# purD – Phosphoribosylamine--glycine ligase in Pseudomonas aeruginosa [Q9HUV8]

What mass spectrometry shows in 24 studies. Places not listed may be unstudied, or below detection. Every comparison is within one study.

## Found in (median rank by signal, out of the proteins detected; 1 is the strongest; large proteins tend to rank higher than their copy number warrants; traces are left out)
- pellicle biofilm: rank 250 of 1800 (1 study)
- cultured cells (Pseudomonas aeruginosa with Pseudomonas phage phiKZ): rank 350 of 3000 (2 studies, 320 to 370)
- cultured cells: rank 380 of 2500 (18 studies, middle half 310 to 790)
- cultured cells (Pseudomonas aeruginosa with Pseudomonas phage WCHPA-P1): rank 460 of 3400 (1 study)
- intracellular in epithelial cells (Pseudomonas aeruginosa with Homo sapiens): rank 650 of 4200 (1 study)

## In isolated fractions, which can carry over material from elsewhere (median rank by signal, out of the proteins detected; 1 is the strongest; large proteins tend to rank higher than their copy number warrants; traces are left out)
- cultured cells, cell surface: rank 130 of 930 (1 study)
- cultured cells, culture medium: rank 130 of 590 (1 study)
- cultured cells, soluble fraction: rank 260 of 2200 (1 study)
- cultured cells, membranes: rank 820 of 3600 (1 study)

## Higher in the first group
- nutrient-replete growth vs 48 h nitrogen starvation [Pseudomonas aeruginosa UCBPP-PA14 cells in MOPS minimal medium]: 3.3x (n=4)